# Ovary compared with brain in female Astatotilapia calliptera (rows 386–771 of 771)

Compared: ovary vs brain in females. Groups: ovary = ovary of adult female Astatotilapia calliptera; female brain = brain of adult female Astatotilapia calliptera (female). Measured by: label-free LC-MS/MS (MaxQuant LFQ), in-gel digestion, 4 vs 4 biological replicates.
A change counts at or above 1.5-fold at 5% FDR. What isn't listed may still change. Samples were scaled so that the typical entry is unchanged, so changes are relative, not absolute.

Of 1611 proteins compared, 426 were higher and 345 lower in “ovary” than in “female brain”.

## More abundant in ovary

| Gene or accession | Protein name | Factor |
| --- | --- | --- |
| ENSACLP00000022073.1 |  | 5.2× |
| NHLRC3 | NHL repeat containing 3 | 5.2× |
| xrcc5 | X-ray repair cross complement | 5.2× |
| ENSACLP00000021475.1 |  | 5.1× |
| serpind1 | serpin family D member 1 | 5× |
| ENSACLP00000004417.1 |  | 5× |
| ifi35 | interferon induced protein 35 | 5× |
| h1-0 | histone H1.0-B | 5× |
| ENSACLP00000032280.1 | N-acylethanolamine acid amidase | 5× |
| rpl28 | ribosomal protein L28 | 5× |
| p4hb | prolyl 4-hydroxylase subunit beta | 4.9× |
| rpl34 | ribosomal protein L34 | 4.9× |
| hmbsb | hydroxymethylbilane synthase | 4.9× |
| mtap | methylthioadenosine phosphorylas | 4.8× |
| tfa | transferrin | 4.8× |
| lama4 | laminin subunit alpha 4 | 4.8× |
| si:dkey-26g8.5 | cathepsin La | 4.8× |
| psma6l | proteasome subunit alpha type | 4.7× |
| ENSACLP00000041069.1 | apolipoprotein C-I-like | 4.7× |
| eif4g1a | eukaryotic translation init | 4.7× |
| ENSACLP00000010549.1 |  | 4.7× |
| si:dkey-74k8.3 | si:dkey-74k8.3 | 4.6× |
| akt1 | AKT serine/threonine kinase 1 | 4.5× |
| SERPINB1 | leukocyte elastase inhib | 4.5× |
| ENSACLP00000032839.1 | hyaluronan binding protein 2 | 4.5× |
| ENSACLP00000019372.1 | leukocyte elastase inhibitor-like | 4.5× |
| c9 | complement C9 | 4.5× |
| hsp90b1 | heat shock protein 90 beta fa | 4.4× |
| slc25a3b | solute carrier family 25 m | 4.4× |
| zgc:162396 | putative methyltransferas | 4.4× |
| anxa1a | annexin A1 | 4.3× |
| tspo | translocator protein | 4.3× |
| gale | UDP-galactose-4-epimerase | 4.3× |
| ENSACLP00000039872.1 | hemopexin-like | 4.3× |
| b2m | beta-2-microglobulin | 4.2× |
| ENSACLP00000034875.1 | zyxin | 4.2× |
| rpl24 | ribosomal protein L24 | 4.2× |
| nccrp1 | NCCRP1, F-box associated domain | 4.2× |
| rpl4 | ribosomal protein L4 | 4.2× |
| zgc:109949 | riboflavin-binding protein | 4.2× |
| nucb2a | nucleobindin-2-like | 4.2× |
| ENSACLP00000039339.1 | solute carrier family 25 member 24 | 4.1× |
| c6 | complement component 6 | 4.1× |
| calr3b | calreticulin-like | 4× |
| rpl12 | ribosomal protein L12 | 4× |
| acads | acyl-CoA dehydrogenase short chai | 4× |
| ENSACLP00000016940.1 | cathepsin D-like | 4× |
| SEC61A1 | protein transport protein Sec | 3.9× |
| PLBD2 | phospholipase B domain contain | 3.9× |
| rpl30 | 60S ribosomal protein L30 | 3.8× |
| m6pr | mannose-6-phosphate receptor, c | 3.8× |
| rpia | ribose 5-phosphate isomerase A | 3.8× |
| rps9 | ribosomal protein S9 | 3.8× |
| rpl36 | ribosomal protein L36 | 3.8× |
| lamb1b | laminin subunit beta-1-like | 3.8× |
| pdia6 | protein disulfide isomerase fa | 3.8× |
| rpl13 | ribosomal protein L13 | 3.7× |
| rps2 | ribosomal protein S2 | 3.7× |
| si:ch73-12o23.1 | lysosomal alpha-gluco | 3.7× |
| ENSACLP00000006866.1 | uncharacterized LOC113033504 | 3.7× |
| bpnt1 | 3(2), 5-bisphosphate nucle | 3.7× |
| zgc:77938 | alcohol dehydrogenase class-3 | 3.6× |
| lcp1 | lymphocyte cytosolic protein 1 | 3.6× |
| snx4 | sorting nexin-4-like | 3.6× |
| hspa5 | endoplasmic reticulum chaperon | 3.6× |
| fetub | histidine-rich glycoprotein-lik | 3.6× |
| rtcb | RNA 2,3-cyclic phosphate and | 3.6× |
| rbp4 | retinol binding protein 4 | 3.6× |
| ENSACLP00000010641.1 | alpha-1-antitrypsin homolog | 3.6× |
| gpd1c | glycerol-3-phosphate dehydroge | 3.5× |
| ctps1a | CTP synthase 1 | 3.5× |
| ppa1b | inorganic pyrophosphatase-lik | 3.5× |
| zgc:153704 | lipocalin-like | 3.5× |
| lman2 | lectin, mannose binding 2 | 3.5× |
| atic | 5-aminoimidazole-4-carboxamide r | 3.4× |
| igsf21a | immunoglobin superfamily, mem | 3.4× |
| ssb | small RNA binding exonuclease p | 3.4× |
| arsa | arylsulfatase A | 3.4× |
| ctsf | cathepsin L-like | 3.4× |
| galm | galactose mutarotase | 3.4× |
| RPL7A | ribosomal protein L7a | 3.3× |
| gsr | glutathione-disulfide reductase | 3.3× |
| rtraf | RNA transcription, translation | 3.3× |
| zgc:152830 | putative aminopeptidase | 3.3× |
| akr1b1.2 | aldose reductase-like | 3.3× |
| myh9b | myosin, heavy chain 9b, non-mu | 3.2× |
| faah | fatty acid amide hydrolase | 3.2× |
| pithd1 | PITH domain containing 1 | 3.2× |
| rpl35 | 60S ribosomal protein L35 | 3.1× |
| kctd12.2 | BTB/POZ domain-containing p | 3.1× |
| eif6 | eukaryotic translation initiation f | 3.1× |
| fgb | fibrinogen beta chain | 3.1× |
| pgrmc1 | progesterone receptor membran | 3.1× |
| ENSACLP00000011721.1 | calponin-2-like | 3.1× |
| tpk1 | thiamin pyrophosphokinase 1 | 3× |
| psme1 | proteasome activator subunit 1 | 3× |
| ptgr2 | prostaglandin reductase 2 | 3× |
| RPS17 | 40S ribosomal protein S17 | 3× |
| rpl5b | ribosomal protein L5 | 3× |
| asl | argininosuccinate lyase | 3× |
| ENSACLP00000032958.1 | actin-related protein 2/3 complex subunit 5-like | 3× |
| smx5 | LSM2 homolog, U6 small nuclear | 3× |
| rps19 | 40S ribosomal protein S19 | 3× |
| ENSACLP00000022838.1 |  | 3× |
| ak3 | adenylate kinase 3 | 2.9× |
| RIDA | reactive intermediate imine dea | 2.9× |
| GLO1 | glyoxalase I | 2.9× |
| mydgf | myeloid derived growth factor | 2.9× |
| ENSACLP00000014795.1 | uncharacterized LOC113015239 | 2.9× |
| mvp | major vault protein | 2.9× |
| pfkla | ATP-dependent 6-phosphofructo | 2.9× |
| rps24 | ribosomal protein S24 | 2.8× |
| rpl19 | 60S ribosomal protein L19 | 2.8× |
| rplp0 | ribosomal protein lateral stal | 2.8× |
| ENSACLP00000010561.1 |  | 2.8× |
| srm | spermidine synthase | 2.8× |
| tpd52l2b | tpd52 like 2b | 2.8× |
| ARHGDIA | rho GDP-dissociation inhibit | 2.8× |
| tes | testin LIM domain protein | 2.8× |
| nhlrc2 | NHL repeat containing 2 | 2.8× |
| spra | sepiapterin reductase | 2.7× |
| snu13a | small nuclear ribonucleoprotei | 2.7× |
| ENSACLP00000018469.1 | prostaglandin reductase 1-like | 2.7× |
| macrod1 | mono-ADP ribosylhydrolase 1 | 2.7× |
| pgd | phosphogluconate dehydrogenase | 2.7× |
| cyb5a | cytochrome b5 type A (microsoma | 2.7× |
| ahcy | adenosylhomocysteinase | 2.6× |
| rab27b | RAB27B, member RAS oncogene fa | 2.6× |
| hpxa | hemopexin-like | 2.6× |
| pa2g4b | proliferation-associated 2G4 | 2.6× |
| ppib | peptidylprolyl isomerase B | 2.6× |
| capns1b | calpain small subunit 1-like | 2.6× |
| ENSACLP00000039881.1 | cystatin-B-like | 2.5× |
| dpp3 | dipeptidyl peptidase 3 | 2.5× |
| ssr4 | signal sequence receptor, delta | 2.5× |
| rpl10a | ribosomal protein L10a | 2.5× |
| pygl | glycogen phosphorylase L | 2.5× |
| hyou1 | hypoxia up-regulated 1 | 2.5× |
| lrrc4bb | leucine-rich repeat-containi | 2.5× |
| ENSACLP00000000246.1 | actin-related protein 3-like | 2.4× |
| erp44 | endoplasmic reticulum protein | 2.4× |
| ENSACLP00000007834.1 | tissue factor-like | 2.4× |
| krt8 | keratin, type II cytoskeletal 8 | 2.4× |
| prkcsh | protein kinase C substrate 80 | 2.4× |
| mdh1ab | malate dehydrogenase, cytopl | 2.4× |
| ENSACLP00000018275.1 |  | 2.4× |
| csrp1b | cysteine and glycine-rich prote | 2.4× |
| aldh9a1b | aldehyde dehydrogenase fam | 2.3× |
| psma6a | proteasome subunit alpha typ | 2.3× |
| ddx52 |  | 2.3× |
| ENSACLP00000030544.1 |  | 2.3× |
| ENSACLP00000016344.1 |  | 2.3× |
| ENSACLP00000018126.1 | ectonucleotide pyrophosphatase/phosphodiesterase f | 2.3× |
| rps21 | ribosomal protein S21 | 2.2× |
| hnmt | histamine N-methyltransferase-l | 2.2× |
| thop1 | thimet oligopeptidase-like | 2.2× |
| nomo | nodal modulator 1-like | 2.2× |
| ENSACLP00000034886.1 | elongation factor 2-like | 2.2× |
| rpl23 | ribosomal protein L23 | 2.2× |
| arrb2a | arrestin beta 2 | 2.2× |
| ddi2 | DNA damage inducible 1 homolog 2 | 2.2× |
| prdx1 | peroxiredoxin-1 | 2.2× |
| chid1 | chitinase domain containing 1 | 2.1× |
| WDR1 | WD repeat domain 1 | 2.1× |
| wdr61 | WD repeat domain 61 | 2.1× |
| vps26a | VPS26, retromer complex compon | 2.1× |
| cpox | oxygen-dependent coproporphyr | 2.1× |
| sms | spermine synthase | 2.1× |
| ganab | glucosidase II alpha subunit | 2.1× |
| tmed9 | transmembrane p24 trafficking | 2.1× |
| gsna | gelsolin | 2.1× |
| atp5l | ATP synthase, H+ transporting, | 2.1× |
| erlin1 | ER lipid raft associated 1 | 2.1× |
| rack1 | guanine nucleotide-binding pro | 2.1× |
| rps3 | ribosomal protein S3 | 2.1× |
| pgm3 | phosphoglucomutase 3 | 2.1× |
| ssr1 | signal sequence receptor subunit | 2× |
| me2 | malic enzyme 2 | 2× |
| fth1a | ferritin, heavy polypeptide 1a | 2× |
| ch25hl3 | cholesterol 25-hydroxylase lik | 2× |
| acox1 | acyl-CoA oxidase 1 | 2× |
| serbp1a | SERPINE1 mRNA binding protein | 2× |
| nipsnap3a | protein NipSnap homolog 3A-li | 2× |
| ddx1 | DEAD-box helicase 1 | 1.9× |
| jpt1b | Jupiter microtubule associated | 1.9× |
| ephx5 | epoxide hydrolase 5 | 1.9× |
| alad | aminolevulinate dehydratase | 1.9× |
| rpe | ribulose-phosphate 3-epimerase | 1.9× |
| eno1b | alpha-enolase-like | 1.9× |
| pfn2l | profilin 2 | 1.9× |
| nme2a | NME/NM23 nucleoside diphosphat | 1.9× |
| psmd11b | 26S proteasome non-ATPase regul | 1.9× |
| rps12 | ribosomal protein S12 | 1.8× |
| pepd | peptidase D | 1.8× |
| adss2 | adenylosuccinate synthetase is | 1.8× |
| ran | RAN, member RAS oncogene family | 1.8× |
| gstt1b | glutathione S-transferase the | 1.8× |
| akr1a1b | aldo-keto reductase family | 1.7× |
| psmb3 | proteasome 20S subunit beta 3 | 1.6× |
| sar1b | secretion associated Ras rela | 1.6× |
| sccpdha.1 | saccharopine dehydrogenase | 1.5× |

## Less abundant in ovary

| Gene name | Protein | Factor |
| --- | --- | --- |
| uqcrb | ubiquinol-cytochrome c reduct | 5.8× |
| stx4 | syntaxin-4-like | 5.8× |
| ENSACLP00000036960.1 |  | 5.7× |
| ppp2r1bb | serine/threonine-protein ph | 5.7× |
| plpbp | pyridoxal phosphate binding p | 5.5× |
| ENSACLP00000028362.1 | cytochrome c oxidase subunit 5Ab | 5.5× |
| atp5pb | ATP synthase peripheral stalk | 5.4× |
| lars1b | leucyl-tRNA synthetase 1 | 5.3× |
| si:dkey-28b4.8 | sarcoplasmic/endoplas | 5.3× |
| mapk3 | mitogen-activated protein kina | 5.3× |
| acadsb | acyl-CoA dehydrogenase short/ | 5.3× |
| ndufa10 | NADH:ubiquinone oxidoreductase | 5.2× |
| slc25a11 | solute carrier famil | 5× |
| add1 | adducin 1 | 5× |
| atp5pd | ATP synthase subunit d, mitoc | 5× |
| fh | fumarate hydratase | 4.9× |
| dbt | dihydrolipoamide branched chain t | 4.9× |
| ENSACLP00000027514.1 | ADP/ATP translocase 3 | 4.9× |
| ndufv2 | NADH:ubiquinone oxidoreductas | 4.9× |
| dcps | decapping enzyme, scavenger | 4.9× |
| tln2b | talin 2b | 4.9× |
| cox5aa | cytochrome c oxidase subunit 5 | 4.9× |
| ndufa2 | NADH:ubiquinone oxidoreductas | 4.8× |
| YWHAE | 14-3-3 protein epsilon | 4.8× |
| GOT1 | aspartate aminotransferase, cyt | 4.8× |
| hgs | hepatocyte growth factor-regulat | 4.8× |
| eef2b | eukaryotic translation elonga | 4.8× |
| etfb | electron transfer flavoprotein | 4.8× |
| crip2 | cysteine-rich protein 2-like | 4.6× |
| ndufs6 | NADH:ubiquinone oxidoreductas | 4.6× |
| gmfb | glia maturation factor, beta | 4.6× |
| EML4 | EMAP like 4 | 4.6× |
| ENSACLP00000005455.1 | high mobility group protein B2-like | 4.5× |
| sept6 | septin 6 | 4.4× |
| atp5mf | ATP synthase membrane subunit | 4.4× |
| ndufab1b | NADH:ubiquinone oxidoreduct | 4.4× |
| aars1 | alanyl-tRNA synthetase 1 | 4.3× |
| ndufb3 | NADH:ubiquinone oxidoreducta | 4.2× |
| VAPB | vesicle-associated membrane pr | 4.2× |
| ap2s1 | adaptor related protein compl | 4.1× |
| ENSACLP00000008841.1 | glutathione S-transferase 3-like | 4.1× |
| ENSACLP00000019577.1 |  | 4× |
| immt | inner membrane mitochondrial prote | 4× |
| YWHAB | 14-3-3 protein beta/alpha-A | 3.9× |
| mtch2 | mitochondrial carrier 2 | 3.9× |
| mtpn | myotrophin | 3.9× |
| mapk1 | mitogen-activated protein kin | 3.9× |
| mpc2 | mitochondrial pyruvate carrier | 3.8× |
| cpt2 | carnitine palmitoyltransferase | 3.7× |
| rpz5 | uncharacterized LOC113032047 | 3.7× |
| atp1b1a | sodium/potassium-transporti | 3.7× |
| hsd17b10 | hydroxysteroid 17-beta dehyd | 3.7× |
| ppp3ccb | serine/threonine-protein phos | 3.7× |
| uchl5 | ubiquitin C-terminal hydrolase | 3.6× |
| kcnab2b | potassium voltage-gated chann | 3.6× |
| atp5f1c | ATP synthase F1 subunit gam | 3.6× |
| pin1 | peptidyl-prolyl cis-trans isome | 3.6× |
| gapdhs | glyceraldehyde-3-phosphate d | 3.6× |
| ywhaqb | 14-3-3 protein zeta-like | 3.5× |
| nap1l4a | nucleosome assembly protein 1 | 3.5× |
| uqcrc2a | ubiquinol-cytochrome c reduc | 3.5× |
| phb2a | prohibitin-2-like | 3.5× |
| idh3g | isocitrate dehydrogenase (NAD | 3.5× |
| vat1 | synaptic vesicle membrane protein | 3.5× |
| suclg1 | succinate-CoA ligase alpha su | 3.4× |
| slc3a2b | 4F2 cell-surface antigen he | 3.4× |
| glrx3 | glutaredoxin 3 | 3.4× |
| hsp90aa1.2 | heat shock protein HSP 90-a | 3.4× |
| fam114a1 | family with sequence similar | 3.4× |
| acsl2 | long-chain-fatty-acid--CoA li | 3.4× |
| atp5md | ATP synthase membrane subunit DA | 3.3× |
| dctn3 | dynactin subunit 3 | 3.3× |
| eml2 | echinoderm microtubule-associate | 3.3× |
| etfa | electron transfer flavoprotein | 3.2× |
| gstr | glutathione S-transferase A-li | 3.2× |
| usp7 | ubiquitin specific peptidase 7 | 3.2× |
| dnaja2b | DnaJ heat shock protein famil | 3.2× |
| sept15 | septin-7-like | 3.2× |
| ENSACLP00000037381.1 | cystatin-like | 3.2× |
| khdrbs1a | KH domain-containing, RNA- | 3.2× |
| ykt6 | YKT6 v-SNARE homolog | 3.1× |
| rabggta | Rab geranylgeranyltransferase | 3.1× |
| dctn2 | dynactin subunit 2 | 3.1× |
| ppp1r7 | protein phosphatase 1 regula | 3.1× |
| fis1 | fission, mitochondrial 1 | 3.1× |
| ENSACLP00000030351.1 |  | 3.1× |
| crtac1a | cartilage acidic protein 1-l | 3× |
| bckdha | branched chain keto acid dehydr | 3× |
| eno1a | enolase 1 | 3× |
| dldh | dihydrolipoamide dehydrogenase | 3× |
| cs | citrate synthase | 3× |
| pebp1 | phosphatidylethanolamine bindi | 2.9× |
| crkl | CRK like proto-oncogene, adapto | 2.9× |
| arl3b | ADP-ribosylation factor-like pro | 2.9× |
| nudc | nuclear distribution C, dynein | 2.9× |
| ptgdsb.1 | lipocalin-like | 2.9× |
| mif | macrophage migration inhibitory | 2.9× |
| aldocb | aldolase, fructose-bisphosph | 2.9× |
| eftud2 | elongation factor Tu GTP bindin | 2.9× |
| ilf3b | interleukin enhancer binding fa | 2.9× |
| eea1 | early endosome antigen 1 | 2.9× |
| cpped1 | calcineurin like phosphoester | 2.9× |
| pgm1 | phosphoglucomutase 1 | 2.9× |
| cab39 | calcium binding protein 39 | 2.9× |
| COX5B | cytochrome c oxidase subunit 5 | 2.9× |
| cfl1 | cofilin 1 | 2.8× |
| ENSACLP00000010167.1 | peptidyl-prolyl cis-trans isomerase FKBP1A-like | 2.8× |
| dctn1a | dynactin subunit 1-like | 2.8× |
| echs1 | enoyl CoA hydratase, short ch | 2.8× |
| psmc1a | proteasome 26S subunit, ATPase 1 | 2.8× |
| yars1 | tyrosyl-tRNA synthetase 1 | 2.8× |
| epb41l3b | erythrocyte membrane prote | 2.8× |
| ENSACLP00000005770.1 | dehydrogenase/reductase SDR family member 11-lik | 2.7× |
| hnrnpr | heterogeneous nuclear ribonuc | 2.7× |
| exoc8 | exocyst complex component 8 | 2.7× |
| cttn | cortactin | 2.7× |
| ppp2r2ab | serine/threonine-protein ph | 2.6× |
| ENSACLP00000013161.1 |  | 2.6× |
| atg7 | autophagy related 7 | 2.6× |
| aifm1 | apoptosis inducing factor mitoch | 2.6× |
| STRN | striatin | 2.6× |
| scp2b | non-specific lipid-transfer pr | 2.6× |
| gars1 | glycine--tRNA ligase | 2.5× |
| ago4 | protein argonaute-4 | 2.5× |
| ENSACLP00000009145.1 | protein phosphatase 2 catalytic subunit beta | 2.5× |
| arl6ip1 | ADP ribosylation factor like G | 2.5× |
| ivd | isovaleryl-CoA dehydrogenase | 2.5× |
| GCDH | glutaryl-CoA dehydrogenase | 2.5× |
| mdh1aa | malate dehydrogenase 1 | 2.5× |
| bckdhb | branched chain keto acid dehy | 2.5× |
| mdh2 | malate dehydrogenase 2, NAD (mi | 2.4× |
| pip4k2ca | phosphatidylinositol-5-phosph | 2.4× |
| pafah1b1a | platelet activating facto | 2.4× |
| mtx3 | metaxin 3 | 2.3× |
| usp10 | ubiquitin specific peptidase 1 | 2.3× |
| sqor | sulfide:quinone oxidoreductase, | 2.3× |
| actr10 | actin related protein 10 | 2.3× |
| IMPA1 | inositol monophosphatase 1-lik | 2.3× |
| acat1 | acetyl-CoA acetyltransferase 1 | 2.3× |
| isoc2 | isochorismatase domain contain | 2.3× |
| hnrnpm | heterogeneous nuclear ribonucleop | 2.3× |
| cptp | ceramide-1-phosphate transfer pro | 2.3× |
| eloca | elongin C | 2.3× |
| ccdc6a | coiled-coil domain containing | 2.2× |
| si:ch211-217a12.1 | glutamic--pyruvic | 2.2× |
| TST | 3-mercaptopyruvate sulfurtransfe | 2.2× |
| tbcb | tubulin folding cofactor B | 2.2× |
| ENSACLP00000029768.1 | peptidylprolyl isomerase A | 2.2× |
| rbbp4 | histone-binding protein RBBP4 | 2.2× |
| rcc1 | regulator of chromosome condensat | 2.2× |
| hmgcl | 3-hydroxy-3-methylglutaryl-CoA l | 2.2× |
| rabggtb | Rab geranylgeranyltransferase | 2.1× |
| csnk2a1 | casein kinase II subunit alp | 2.1× |
| mccc2 | methylcrotonoyl-CoA carboxylas | 2.1× |
| atp5f1e | ATP synthase F1 subunit eps | 2.1× |
| rab35b | RAB35, member RAS oncogene fami | 2.1× |
| prep | prolyl endopeptidase-like | 2.1× |
| sdsl | serine dehydratase-like | 2.1× |
| hspa8 | heat shock protein family A (Hs | 2.1× |
| lgals3a | galectin-3-like | 2.1× |
| rab5b | RAB5B, member RAS oncogene fam | 2× |
| pdhb | pyruvate dehydrogenase E1 beta | 2× |
| ENSACLP00000031188.1 |  | 2× |
| cops5 | COP9 signalosome subunit 5 | 2× |
| tmpob | thymopoietin b | 2× |
| PAFAH1B1 | lissencephaly-1 homolog B- | 2× |
| macrod2 | mono-ADP ribosylhydrolase 2 | 2× |
| ENSACLP00000019377.1 | dihydrolipoyllysine-residue succinyltransferase co | 2× |
| ATP5F1B | ATP synthase subunit beta, m | 2× |
| hadhab | trifunctional enzyme subunit | 2× |
| lypla2 | lysophospholipase 2 | 2× |
| fto | FTO alpha-ketoglutarate dependen | 2× |
| ube2v2 | ubiquitin conjugating enzyme | 1.9× |
| ENSACLP00000015200.1 | elongin-B-like | 1.9× |
| ppid | peptidylprolyl isomerase D | 1.9× |
| pgk1 | phosphoglycerate kinase 1 | 1.8× |
| bsg | basigin | 1.8× |
| zgc:162944 |  | 1.8× |
| UFC1 | ubiquitin-fold modifier conjugat | 1.8× |
| fkbp3 | FKBP prolyl isomerase 3 | 1.8× |
| atp5fa1 | ATP synthase F1 subunit alpha | 1.8× |
| get3 | guided entry of tail-anchored prot | 1.7× |
| cct4 | chaperonin containing TCP1 subu | 1.7× |
| sars1 | seryl-tRNA synthetase 1 | 1.6× |
| rab2a | RAB2A, member RAS oncogene fa | 1.6× |